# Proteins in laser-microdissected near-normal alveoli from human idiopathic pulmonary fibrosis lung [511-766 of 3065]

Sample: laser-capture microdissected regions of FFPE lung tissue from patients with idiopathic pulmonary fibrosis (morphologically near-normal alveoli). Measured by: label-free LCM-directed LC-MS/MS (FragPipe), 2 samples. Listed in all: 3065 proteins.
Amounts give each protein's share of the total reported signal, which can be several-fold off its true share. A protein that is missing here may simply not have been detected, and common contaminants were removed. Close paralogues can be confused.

| rank | gene | share (%) | seen in |
| --- | --- | --- | --- |
| 511 | TPM2 | 0.017 | 2/2 |
| 512 | RPL28 | 0.017 | 2/2 |
| 513 | IDH2 | 0.017 | 2/2 |
| 514 | HLA-DRA | 0.017 | 2/2 |
| 515 | SEPTIN11 | 0.017 | 2/2 |
| 516 | ALDOC | 0.017 | 2/2 |
| 517 | KHSRP | 0.017 | 2/2 |
| 518 | ARPC5 | 0.017 | 2/2 |
| 519 | PA2G4 | 0.017 | 2/2 |
| 520 | DDX39B | 0.017 | 2/2 |
| 521 | RPL5 | 0.017 | 2/2 |
| 522 | ECH1 | 0.017 | 2/2 |
| 523 | DDX17 | 0.017 | 2/2 |
| 524 | CRYZ | 0.017 | 2/2 |
| 525 | C9 | 0.017 | 2/2 |
| 526 | CANX | 0.017 | 2/2 |
| 527 | BANF1 | 0.017 | 2/2 |
| 528 | ANP32A | 0.017 | 2/2 |
| 529 | UQCRC1 | 0.017 | 2/2 |
| 530 | CTTN | 0.017 | 2/2 |
| 531 | TFG | 0.017 | 2/2 |
| 532 | CCT5 | 0.017 | 2/2 |
| 533 | NUTF2 | 0.017 | 2/2 |
| 534 | DBI | 0.016 | 2/2 |
| 535 | CNN1 | 0.016 | 2/2 |
| 536 | EIF2S3 | 0.016 | 2/2 |
| 537 | TBCA | 0.016 | 2/2 |
| 538 | BCAP31 | 0.016 | 2/2 |
| 539 | CP | 0.016 | 2/2 |
| 540 | RHOA | 0.016 | 2/2 |
| 541 | LAMB3 | 0.016 | 2/2 |
| 542 | RRAS | 0.016 | 2/2 |
| 543 | RPL38 | 0.016 | 2/2 |
| 544 | NAGK | 0.016 | 2/2 |
| 545 | SCARB2 | 0.016 | 2/2 |
| 546 | ESD | 0.016 | 2/2 |
| 547 | PGM1 | 0.016 | 2/2 |
| 548 | MPO | 0.016 | 2/2 |
| 549 | ABHD14B | 0.016 | 2/2 |
| 550 | ANK3 | 0.016 | 2/2 |
| 551 | CLINT1 | 0.016 | 2/2 |
| 552 | PSMB1 | 0.016 | 2/2 |
| 553 | CA3 | 0.016 | 2/2 |
| 554 | XRCC6 | 0.016 | 2/2 |
| 555 | CHCHD3 | 0.016 | 2/2 |
| 556 | CEACAM6 | 0.016 | 2/2 |
| 557 | RPN1 | 0.016 | 2/2 |
| 558 | CCT6A | 0.016 | 2/2 |
| 559 | DNAJB4 | 0.016 | 1/2 |
| 560 | LXN | 0.016 | 2/2 |
| 561 | SEC22B | 0.016 | 2/2 |
| 562 | PDLIM3 | 0.016 | 2/2 |
| 563 | RAB5C | 0.016 | 2/2 |
| 564 | BCAM | 0.016 | 2/2 |
| 565 | VDAC1 | 0.016 | 2/2 |
| 566 | PTBP1 | 0.015 | 2/2 |
| 567 | GLO1 | 0.015 | 2/2 |
| 568 | SEPTIN2 | 0.015 | 2/2 |
| 569 | YWHAH | 0.015 | 2/2 |
| 570 | RPL11 | 0.015 | 2/2 |
| 571 | TAPBP | 0.015 | 2/2 |
| 572 | HDLBP | 0.015 | 2/2 |
| 573 | SNX3 | 0.015 | 2/2 |
| 574 | H1-10 | 0.015 | 2/2 |
| 575 | PPP2R1A | 0.015 | 2/2 |
| 576 | RAB10 | 0.015 | 2/2 |
| 577 | CORO1B | 0.015 | 2/2 |
| 578 | ETFA | 0.015 | 2/2 |
| 579 | FBP1 | 0.015 | 2/2 |
| 580 | VDAC2 | 0.015 | 2/2 |
| 581 | PHB1 | 0.015 | 2/2 |
| 582 | PYGB | 0.015 | 2/2 |
| 583 | DDAH1 | 0.015 | 2/2 |
| 584 | CLIC4 | 0.015 | 2/2 |
| 585 | HK1 | 0.015 | 2/2 |
| 586 | EHD4 | 0.015 | 2/2 |
| 587 | TPD52L2 | 0.015 | 2/2 |
| 588 | TNS1 | 0.015 | 2/2 |
| 589 | FUBP1 | 0.015 | 2/2 |
| 590 | EPB41 | 0.015 | 2/2 |
| 591 | PSME2 | 0.015 | 2/2 |
| 592 | RAD23B | 0.015 | 2/2 |
| 593 | SIPA1 | 0.015 | 2/2 |
| 594 | ETFB | 0.015 | 2/2 |
| 595 | VWA1 | 0.015 | 2/2 |
| 596 | RHOG | 0.015 | 2/2 |
| 597 | H1-3 | 0.015 | 2/2 |
| 598 | UBE2V1 | 0.015 | 2/2 |
| 599 | ITIH2 | 0.015 | 2/2 |
| 600 | DDT | 0.015 | 2/2 |
| 601 | ST13 | 0.015 | 2/2 |
| 602 | HNRNPUL2 | 0.015 | 2/2 |
| 603 | GNL3 | 0.014 | 2/2 |
| 604 | LTF | 0.014 | 2/2 |
| 605 | SLC25A6 | 0.014 | 2/2 |
| 606 | TYMP | 0.014 | 2/2 |
| 607 | EIF5A | 0.014 | 2/2 |
| 608 | RPS21 | 0.014 | 2/2 |
| 609 | SERPINB6 | 0.014 | 2/2 |
| 610 | ANXA11 | 0.014 | 2/2 |
| 611 | ITIH1 | 0.014 | 2/2 |
| 612 | ATP5ME | 0.014 | 2/2 |
| 613 | DHX9 | 0.014 | 2/2 |
| 614 | PSMB6 | 0.014 | 2/2 |
| 615 | PSMA3 | 0.014 | 2/2 |
| 616 | DYNC1H1 | 0.014 | 2/2 |
| 617 | APEX1 | 0.014 | 2/2 |
| 618 | ERP29 | 0.014 | 2/2 |
| 619 | GC | 0.014 | 2/2 |
| 620 | AKR7A2 | 0.014 | 2/2 |
| 621 | LMAN1 | 0.014 | 2/2 |
| 622 | PSMC4 | 0.014 | 2/2 |
| 623 | PRKAR2A | 0.014 | 2/2 |
| 624 | EIF4A2 | 0.014 | 2/2 |
| 625 | PACSIN2 | 0.014 | 2/2 |
| 626 | REEP5 | 0.014 | 2/2 |
| 627 | PTGES3 | 0.014 | 2/2 |
| 628 | APRT | 0.014 | 2/2 |
| 629 | S100A13 | 0.014 | 2/2 |
| 630 | SNRNP70 | 0.014 | 2/2 |
| 631 | NHERF2 | 0.014 | 2/2 |
| 632 | LAMC2 | 0.014 | 2/2 |
| 633 | PLIN3 | 0.014 | 2/2 |
| 634 | EFEMP1 | 0.014 | 2/2 |
| 635 | RUVBL2 | 0.013 | 2/2 |
| 636 | RPL27 | 0.013 | 2/2 |
| 637 | CCT7 | 0.013 | 2/2 |
| 638 | PDLIM7 | 0.013 | 2/2 |
| 639 | MAPK1 | 0.013 | 2/2 |
| 640 | RPL9 | 0.013 | 2/2 |
| 641 | RPL32 | 0.013 | 2/2 |
| 642 | APOB | 0.013 | 2/2 |
| 643 | SMC1A | 0.013 | 2/2 |
| 644 | PRKCSH | 0.013 | 2/2 |
| 645 | C8G | 0.013 | 2/2 |
| 646 | LYPLA2 | 0.013 | 2/2 |
| 647 | ELANE | 0.013 | 2/2 |
| 648 | CD74 | 0.013 | 2/2 |
| 649 | TCP1 | 0.013 | 2/2 |
| 650 | ERH | 0.013 | 2/2 |
| 651 | SDHA | 0.013 | 2/2 |
| 652 | LMCD1 | 0.013 | 2/2 |
| 653 | PAFAH1B2 | 0.013 | 2/2 |
| 654 | RPL18A | 0.013 | 2/2 |
| 655 | GLOD4 | 0.013 | 2/2 |
| 656 | SYNPO2 | 0.013 | 2/2 |
| 657 | EIF2S1 | 0.013 | 2/2 |
| 658 | PML | 0.013 | 2/2 |
| 659 | AEBP1 | 0.013 | 2/2 |
| 660 | INPP5D | 0.013 | 2/2 |
| 661 | TST | 0.013 | 2/2 |
| 662 | EWSR1 | 0.013 | 2/2 |
| 663 | NDUFV1 | 0.013 | 2/2 |
| 664 | LAMA3 | 0.013 | 2/2 |
| 665 | TUBA4A | 0.013 | 2/2 |
| 666 | KANK2 | 0.013 | 2/2 |
| 667 | HNRNPF | 0.013 | 2/2 |
| 668 | SFN | 0.013 | 2/2 |
| 669 | GNG5 | 0.013 | 2/2 |
| 670 | ACADVL | 0.013 | 2/2 |
| 671 | TRIM28 | 0.013 | 2/2 |
| 672 | ACTR2 | 0.013 | 2/2 |
| 673 | GOT2 | 0.013 | 2/2 |
| 674 | OSTF1 | 0.013 | 2/2 |
| 675 | SCEL | 0.013 | 2/2 |
| 676 | HYOU1 | 0.012 | 2/2 |
| 677 | FBLN2 | 0.012 | 2/2 |
| 678 | KPNB1 | 0.012 | 2/2 |
| 679 | G6PD | 0.012 | 2/2 |
| 680 | SARG | 0.012 | 2/2 |
| 681 | SNRPB | 0.012 | 2/2 |
| 682 | PGLS | 0.012 | 2/2 |
| 683 | RPS27 | 0.012 | 2/2 |
| 684 | YBX1 | 0.012 | 2/2 |
| 685 | DLST | 0.012 | 2/2 |
| 686 | CAV1 | 0.012 | 2/2 |
| 687 | PSMA7 | 0.012 | 2/2 |
| 688 | COL4A1 | 0.012 | 2/2 |
| 689 | NDUFA4 | 0.012 | 2/2 |
| 690 | EMD | 0.012 | 2/2 |
| 691 | APOD | 0.012 | 2/2 |
| 692 | CNN3 | 0.012 | 2/2 |
| 693 | SBDS | 0.012 | 2/2 |
| 694 | COL7A1 | 0.012 | 2/2 |
| 695 | OLFML1 | 0.012 | 2/2 |
| 696 | UBE2L3 | 0.012 | 2/2 |
| 697 | C1QB | 0.012 | 2/2 |
| 698 | PSMB10 | 0.012 | 2/2 |
| 699 | ALYREF | 0.012 | 2/2 |
| 700 | NNMT | 0.012 | 2/2 |
| 701 | PPP2CA | 0.012 | 2/2 |
| 702 | ILF3 | 0.012 | 2/2 |
| 703 | APMAP | 0.012 | 2/2 |
| 704 | ADD1 | 0.012 | 2/2 |
| 705 | GRHPR | 0.012 | 2/2 |
| 706 | NHERF1 | 0.012 | 2/2 |
| 707 | SOD3 | 0.012 | 2/2 |
| 708 | TMX1 | 0.012 | 2/2 |
| 709 | HLA-A | 0.012 | 2/2 |
| 710 | PSMA6 | 0.012 | 2/2 |
| 711 | SARNP | 0.012 | 2/2 |
| 712 | SND1 | 0.012 | 2/2 |
| 713 | DCTN1 | 0.012 | 2/2 |
| 714 | ACADSB | 0.012 | 2/2 |
| 715 | MACF1 | 0.012 | 2/2 |
| 716 | SNTB2 | 0.012 | 2/2 |
| 717 | GPD1L | 0.012 | 2/2 |
| 718 | AP2B1 | 0.012 | 2/2 |
| 719 | PRDX4 | 0.012 | 2/2 |
| 720 | EEF1B2 | 0.012 | 2/2 |
| 721 | PSMB8 | 0.012 | 2/2 |
| 722 | HNRNPA0 | 0.012 | 2/2 |
| 723 | PDLIM5 | 0.012 | 2/2 |
| 724 | RAB8A | 0.012 | 2/2 |
| 725 | HSDL2 | 0.012 | 2/2 |
| 726 | OGDH | 0.012 | 2/2 |
| 727 | STIP1 | 0.012 | 2/2 |
| 728 | RPS17 | 0.012 | 2/2 |
| 729 | LMO7 | 0.012 | 2/2 |
| 730 | EPHX1 | 0.012 | 2/2 |
| 731 | VAMP8 | 0.012 | 2/2 |
| 732 | NANS | 0.012 | 2/2 |
| 733 | ERP44 | 0.011 | 2/2 |
| 734 | PSMA2 | 0.011 | 2/2 |
| 735 | TXNDC17 | 0.011 | 2/2 |
| 736 | CAPN2 | 0.011 | 2/2 |
| 737 | HEXB | 0.011 | 2/2 |
| 738 | AKR1C3 | 0.011 | 2/2 |
| 739 | CORO1C | 0.011 | 2/2 |
| 740 | PURA | 0.011 | 2/2 |
| 741 | EVPL | 0.011 | 2/2 |
| 742 | UGP2 | 0.011 | 2/2 |
| 743 | DCTN2 | 0.011 | 2/2 |
| 744 | FASN | 0.011 | 2/2 |
| 745 | MARCKS | 0.011 | 2/2 |
| 746 | TMED9 | 0.011 | 2/2 |
| 747 | GSTK1 | 0.011 | 2/2 |
| 748 | UQCRC2 | 0.011 | 2/2 |
| 749 | EIF4H | 0.011 | 2/2 |
| 750 | RUVBL1 | 0.011 | 2/2 |
| 751 | A1BG | 0.011 | 2/2 |
| 752 | GFUS | 0.011 | 2/2 |
| 753 | UGDH | 0.011 | 2/2 |
| 754 | MZB1 | 0.011 | 2/2 |
| 755 | TGFB1I1 | 0.011 | 2/2 |
| 756 | CFB | 0.011 | 2/2 |
| 757 | RSU1 | 0.011 | 2/2 |
| 758 | ACADM | 0.011 | 2/2 |
| 759 | SAR1A | 0.011 | 2/2 |
| 760 | EHD1 | 0.011 | 2/2 |
| 761 | PSMD2 | 0.011 | 2/2 |
| 762 | ARHGAP1 | 0.011 | 2/2 |
| 763 | MYOF | 0.011 | 2/2 |
| 764 | EDRF1 | 0.011 | 2/2 |
| 765 | ACE | 0.011 | 2/2 |
| 766 | GNA11 | 0.011 | 2/2 |